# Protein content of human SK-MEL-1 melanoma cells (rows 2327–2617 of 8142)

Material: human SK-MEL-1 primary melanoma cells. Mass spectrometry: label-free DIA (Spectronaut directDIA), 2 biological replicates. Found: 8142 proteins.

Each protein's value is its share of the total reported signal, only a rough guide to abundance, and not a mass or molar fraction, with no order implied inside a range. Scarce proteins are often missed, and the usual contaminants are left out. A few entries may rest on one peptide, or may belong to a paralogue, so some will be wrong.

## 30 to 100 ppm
AATF (Protein AATF); ABCF3 (ATP-binding cassette sub-family F member 3); ABI1 (Abl interactor 1); ABI2 (Abl interactor 2); AGFG1 (Arf-GAP domain and FG repeat-containing protein 1); AKR1C2 (Aldo-keto reductase family 1 member C2); AMPD2 (AMP deaminase 2); ANK2 (Ankyrin-2); ANKFY1 (Rabankyrin-5); ANKRD28 (Serine/threonine-protein phosphatase 6 regulatory ankyrin repeat subunit A); APP (Amyloid-beta precursor protein); ARFGAP2 (ADP-ribosylation factor GTPase-activating protein 2); ARFGEF1 (Brefeldin A-inhibited guanine nucleotide-exchange protein 1); ARHGAP17 (Rho GTPase-activating protein 17); ARL6IP1 (ADP-ribosylation factor-like protein 6-interacting protein 1); ARSB (Arylsulfatase B); ASPSCR1 (Tether containing UBX domain for GLUT4); BAIAP2 (BAR/IMD domain-containing adapter protein 2); BCL2L1 (Bcl-2-like protein 1); BLNK (B-cell linker protein); BLOC1S3 (Biogenesis of lysosome-related organelles complex 1 subunit 3); BOD1L1 (Biorientation of chromosomes in cell division protein 1-like 1); BRD4 (Bromodomain-containing protein 4); BTF3L4 (Transcription factor BTF3 homolog 4); CA2 (Carbonic anhydrase 2); CARM1 (Histone-arginine methyltransferase CARM1); CCDC12 (Coiled-coil domain-containing protein 12).
CCN3 (CCN family member 3); CCS (Copper chaperone for superoxide dismutase); CD47 (Leukocyte surface antigen CD47); CD82 (CD82 antigen); CETN2 (Centrin-2); CHMP2A (Charged multivesicular body protein 2a); CHMP6 (Charged multivesicular body protein 6); CHORDC1 (Cysteine and histidine-rich domain-containing protein 1); CLASP1 (CLIP-associating protein 1); CLEC16A (Protein CLEC16A); CLPB (Mitochondrial disaggregase); CMTM7 (CKLF-like MARVEL transmembrane domain-containing protein 7); CNOT3 (CCR4-NOT transcription complex subunit 3); COA3 (Cytochrome c oxidase assembly factor 3 homolog, mitochondrial); CPVL (Probable serine carboxypeptidase CPVL); CRYAB (Alpha-crystallin B chain); CRYZL1 (Quinone oxidoreductase-like protein 1); CTRB1/CTRB2 (Chymotrypsinogen B); CUL3 (Cullin-3); CUL5 (Cullin-5); CUSTOS (Protein CUSTOS); CYSTM1 (Cysteine-rich and transmembrane domain-containing protein 1); CZIB (CXXC motif containing zinc binding protein); DAB2 (Disabled homolog 2); DCTN4 (Dynactin subunit 4); DCTN6 (Dynactin subunit 6); DDB2 (DNA damage-binding protein 2).
DDI2 (Protein DDI1 homolog 2); DDX10 (Probable ATP-dependent RNA helicase DDX10); DHPS (Deoxyhypusine synthase); DNTTIP2 (Deoxynucleotidyltransferase terminal-interacting protein 2); DOCK9 (Dedicator of cytokinesis protein 9); DPF2 (Zinc finger protein ubi-d4); DPM1 (Dolichol-phosphate mannosyltransferase subunit 1); DUSP4 (Dual specificity protein phosphatase 4); DYNLL2 (Dynein light chain 2, cytoplasmic); EARS2 (Nondiscriminating glutamyl-tRNA synthetase EARS2, mitochondrial); EIF2AK2 (Interferon-induced, double-stranded RNA-activated protein kinase); EIF2B3 (Translation initiation factor eIF2B subunit gamma); EIF2B4 (Translation initiation factor eIF2B subunit delta); EMC3 (ER membrane protein complex subunit 3); EMC6 (ER membrane protein complex subunit 6); EMC8 (ER membrane protein complex subunit 8); ENY2 (Transcription and mRNA export factor ENY2); EXOC7 (Exocyst complex component 7); EXOSC3 (Exosome complex component RRP40); EXOSC7 (Exosome complex component RRP42); FAM114A2 (Protein FAM114A2); FARP2 (FERM, ARHGEF and pleckstrin domain-containing protein 2); FASTKD2 (FAST kinase domain-containing protein 2, mitochondrial); FRG2 (Protein FRG2); FRYL (Protein furry homolog-like); GATAD2A (Transcriptional repressor p66-alpha); GCA (Grancalcin).
GCSH (Glycine cleavage system H protein, mitochondrial); GEMIN5 (Gem-associated protein 5); GGA1 (ADP-ribosylation factor-binding protein GGA1); GNB1 (Guanine nucleotide-binding protein G(I)/G(S)/G(T) subunit beta-1); GNPDA2 (Glucosamine-6-phosphate deaminase 2); GOLGB1 (Golgin subfamily B member 1); GPKOW (G-patch domain and KOW motifs-containing protein); GRN (Progranulin); GTPBP1 (GTP-binding protein 1); GYPC (Glycophorin-C); HDHD5 (Haloacid dehalogenase-like hydrolase domain-containing 5); HEXIM1 (Protein HEXIM1); HS2ST1 (Heparan sulfate 2-O-sulfotransferase 1); HSPA14 (Heat shock 70 kDa protein 14); HTRA2 (Serine protease HTRA2, mitochondrial); IAH1 (Isoamyl acetate-hydrolyzing esterase 1 homolog); IMP3 (U3 small nucleolar ribonucleoprotein protein IMP3); INPP4B (Inositol polyphosphate 4-phosphatase type II); ITPR2 (Inositol 1,4,5-trisphosphate-gated calcium channel ITPR2); IVNS1ABP (Influenza virus NS1A-binding protein); KRI1 (Protein KRI1 homolog); L2HGDH (L-2-hydroxyglutarate dehydrogenase, mitochondrial); LARS2 (Leucine--tRNA ligase, mitochondrial); LAS1L (Ribosomal biogenesis protein LAS1L); LBH (Protein LBH); LNPK (Endoplasmic reticulum junction formation protein lunapark); LSM14A (Protein LSM14 homolog A).
MAIP1 (m-AAA protease-interacting protein 1, mitochondrial); MALT1 (Mucosa-associated lymphoid tissue lymphoma translocation protein 1); MAOB (Amine oxidase [flavin-containing] B); MAPK14 (Mitogen-activated protein kinase 14); MAPK9 (Mitogen-activated protein kinase 9); MCAT (Malonyl-CoA-acyl carrier protein transacylase, mitochondrial); MCCC1 (Methylcrotonoyl-CoA carboxylase subunit alpha, mitochondrial); MCMBP (Mini-chromosome maintenance complex-binding protein); METTL3 (N(6)-adenosine-methyltransferase catalytic subunit METTL3); MGST1 (Microsomal glutathione S-transferase 1); MICAL3 ([F-actin]-monooxygenase MICAL3); MIPEP (Mitochondrial intermediate peptidase); MOCS1 (Molybdenum cofactor biosynthesis protein 1); MON2 (Protein MON2 homolog); MPG (DNA-3-methyladenine glycosylase); MPST (3-mercaptopyruvate sulfurtransferase); MRGBP (MRG/MORF4L-binding protein); MRPL3 (Large ribosomal subunit protein uL3m); MRPL44 (Large ribosomal subunit protein mL44); MRPL9 (Large ribosomal subunit protein bL9m); MRPS30 (Large ribosomal subunit protein mL65); MRRF (Ribosome-recycling factor, mitochondrial); MSH2 (DNA mismatch repair protein Msh2); MT-CYB (Cytochrome b); MTCH1 (Mitochondrial carrier homolog 1); MTFP1 (Mitochondrial fission process protein 1); MTX2 (Metaxin-2).
MYCBP (c-Myc-binding protein); NARS2 (Asparaginyl-tRNA synthetase); NCAPH (Condensin complex subunit 2); NCK1 (SH2/SH3 adapter protein NCK1); NDUFA11 (NADH dehydrogenase [ubiquinone] 1 alpha subcomplex subunit 11); NDUFA3 (NADH dehydrogenase [ubiquinone] 1 alpha subcomplex subunit 3); NDUFA7 (NADH dehydrogenase [ubiquinone] 1 alpha subcomplex subunit 7); NDUFS4 (NADH dehydrogenase [ubiquinone] iron-sulfur protein 4, mitochondrial); NDUFS6 (NADH dehydrogenase [ubiquinone] iron-sulfur protein 6, mitochondrial); NIBAN2 (Protein Niban 2); NIFK (MKI67 FHA domain-interacting nucleolar phosphoprotein); NIPSNAP1 (Protein NipSnap homolog 1); NLN (Neurolysin, mitochondrial); NOLC1 (Nucleolar and coiled-body phosphoprotein 1); NPAS2 (Neuronal PAS domain-containing protein 2); NPC1 (NPC intracellular cholesterol transporter 1); NPM3 (Nucleoplasmin-3); NPTN (Neuroplastin); NUDT16 (U8 snoRNA-decapping enzyme); NUDT19 (Acyl-coenzyme A diphosphatase NUDT19); NUDT3 (Diphosphoinositol polyphosphate phosphohydrolase 1); NUP107 (Nuclear pore complex protein Nup107); NUP160 (Nuclear pore complex protein Nup160); NUP214 (Nuclear pore complex protein Nup214); NUP35 (Nucleoporin NUP35); NUP62 (Nuclear pore glycoprotein p62); NUP88 (Nuclear pore complex protein Nup88).
NXF1 (Nuclear RNA export factor 1); OGT (UDP-N-acetylglucosamine--peptide N-acetylglucosaminyltransferase 110 kDa subunit); OS9 (Protein OS-9); OSBPL3 (Oxysterol-binding protein-related protein 3); OSGEP (tRNA N6-adenosine threonylcarbamoyltransferase); OSTM1 (Osteopetrosis-associated transmembrane protein 1); OTULIN (Ubiquitin thioesterase otulin); P4HA1 (Prolyl 4-hydroxylase subunit alpha-1); PACS1 (Phosphofurin acidic cluster sorting protein 1); PALS2 (Protein PALS2); PANK4 (4'-phosphopantetheine phosphatase); PAPSS1 (Bifunctional 3'-phosphoadenosine 5'-phosphosulfate synthase 1); PARN (Poly(A)-specific ribonuclease PARN); PDF (Peptide deformylase, mitochondrial); PDS5B (Sister chromatid cohesion protein PDS5 homolog B); PER1 (Period circadian protein homolog 1); PEX14 (Peroxisomal membrane protein PEX14); PEX19 (Peroxisomal biogenesis factor 19); PGM2L1 (Glucose 1,6-bisphosphate synthase); PHPT1 (14 kDa phosphohistidine phosphatase); PKN2 (Serine/threonine-protein kinase N2); PLBD2 (Putative phospholipase B-like 2); PLIN2 (Perilipin-2); PON2 (Serum paraoxonase/arylesterase 2); PPP1R8 (Nuclear inhibitor of protein phosphatase 1); PPP1R9B (Neurabin-2); PPP4C (Serine/threonine-protein phosphatase 4 catalytic subunit).
PPP6R3 (Serine/threonine-protein phosphatase 6 regulatory subunit 3); PRRC1 (Protein PRRC1); PRRC2B (Protein PRRC2B); PSMB11 (Proteasome subunit beta type-11); PSME3IP1 (PSME3-interacting protein); PSMG1 (Proteasome assembly chaperone 1); PURB (Transcriptional regulator protein Pur-beta); Q6ZSR9 (Uncharacterized protein FLJ45252); RAB11A (Ras-related protein Rab-11A); RAB9A (Ras-related protein Rab-9A); RABEP2 (Rab GTPase-binding effector protein 2); RAE1 (mRNA export factor RAE1); RB1 (Retinoblastoma-associated protein); RBM22 (Pre-mRNA-splicing factor RBM22); RBM26 (RNA-binding protein 26); RCC1L (RCC1-like G exchanging factor-like protein); RELL1 (RELT-like protein 1); RETREG3 (Reticulophagy regulator 3); RHOT1 (Mitochondrial Rho GTPase 1); RIMOC1 (RAB7A-interacting MON1-CCZ1 complex subunit 1); RLBP1 (Retinaldehyde-binding protein 1); RNF213 (E3 ubiquitin-protein ligase RNF213); ROCK2 (Rho-associated protein kinase 2); RRP1 (Ribosomal RNA processing protein 1 homolog A); RRP12 (RRP12-like protein); RTF2 (Replication termination factor 2); SACM1L (Phosphatidylinositol-3-phosphatase SAC1).
SAP30BP (SAP30-binding protein); SAR1B (Small COPII coat GTPase SAR1B); SART3 (Spliceosome associated factor 3, U4/U6 recycling protein); SCAF4 (SR-related and CTD-associated factor 4); SDAD1 (Protein SDA1 homolog); SEC24A (Protein transport protein Sec24A); SELENOF (Selenoprotein F); SEMA4C (Semaphorin-4C); SENP3 (Sentrin-specific protease 3); SEPTIN10 (Septin-10); SEPTIN8 (Septin-8); SHPK (Sedoheptulokinase); SLC1A4 (Neutral amino acid transporter A); SLC25A40 (Mitochondrial glutathione transporter SLC25A40); SLC43A3 (Equilibrative nucleobase transporter 1); SLC7A1 (High affinity cationic amino acid transporter 1); SLIRP (SRA stem-loop-interacting RNA-binding protein, mitochondrial); SMARCA4 (SWI/SNF-related matrix-associated actin-dependent regulator of chromatin subfamily A member 4); SMCHD1 (Structural maintenance of chromosomes flexible hinge domain-containing protein 1); SMU1 (WD40 repeat-containing protein SMU1); SNAP23 (Synaptosomal-associated protein 23); SORT1 (Sortilin); SOX10 (Transcription factor SOX-10); SPAG6 (Sperm-associated antigen 6); SPN (Leukosialin); SRA1 (Steroid receptor RNA activator 1); SRPK1 (SRSF protein kinase 1).
STAM (Signal transducing adapter molecule 1); STK26 (Serine/threonine-protein kinase 26); STRN4 (Striatin-4); STX3 (Syntaxin-3); SUMF2 (Inactive C-alpha-formylglycine-generating enzyme 2); SUPT4H1 (Transcription elongation factor SPT4); SUPT5H (Transcription elongation factor SPT5); SUPV3L1 (ATP-dependent RNA helicase SUPV3L1, mitochondrial); SVIP (Small VCP/p97-interacting protein); TACC3 (Transforming acidic coiled-coil-containing protein 3); TBL3 (Transducin beta-like protein 3); TBRG4 (FAST kinase domain-containing protein 4); THOC2 (THO complex subunit 2); THOP1 (Thimet oligopeptidase); THUMPD3 (tRNA (guanine(6)-N(2))-methyltransferase THUMP3); TIMM17B (Mitochondrial import inner membrane translocase subunit Tim17-B); TIMMDC1 (Complex I assembly factor TIMMDC1, mitochondrial); TM7SF3 (Transmembrane 7 superfamily member 3); TMBIM1 (Protein lifeguard 3); TNFAIP2 (Tumor necrosis factor alpha-induced protein 2); TOP2B (DNA topoisomerase 2-beta); TOR1AIP1 (Torsin-1A-interacting protein 1); TP53BP1 (TP53-binding protein 1); TPM1 (Tropomyosin alpha-1 chain); TPMT (Thiopurine S-methyltransferase); TRNT1 (CCA tRNA nucleotidyltransferase 1, mitochondrial); TSR1 (Pre-rRNA-processing protein TSR1 homolog).
TTYH2 (Protein tweety homolog 2); UBE2D1/UBE2D4 (Ubiquitin-conjugating enzyme E2 D1); UBE4A (Ubiquitin conjugation factor E4 A); UBR5 (E3 ubiquitin-protein ligase UBR5); UBXN4 (UBX domain-containing protein 4); UBXN7 (UBX domain-containing protein 7); UNC119B (Protein unc-119 homolog B); UPP1 (Uridine phosphorylase 1); USP44 (Ubiquitin carboxyl-terminal hydrolase 44); UTP14A (U3 small nucleolar RNA-associated protein 14 homolog A); VSNL1 (Visinin-like protein 1); VWA8 (von Willebrand factor A domain-containing protein 8); WDR36 (WD repeat-containing protein 36); WDR43 (WD repeat-containing protein 43); WHAMM (WASP homolog-associated protein with actin, membranes and microtubules); WNK4 (Serine/threonine-protein kinase WNK4); XPO5 (Exportin-5); YME1L1 (ATP-dependent zinc metalloprotease YME1L1); YTHDC2 (3'-5' RNA helicase YTHDC2); ZC3H15 (Zinc finger CCCH domain-containing protein 15); ZMPSTE24 (CAAX prenyl protease 1 homolog).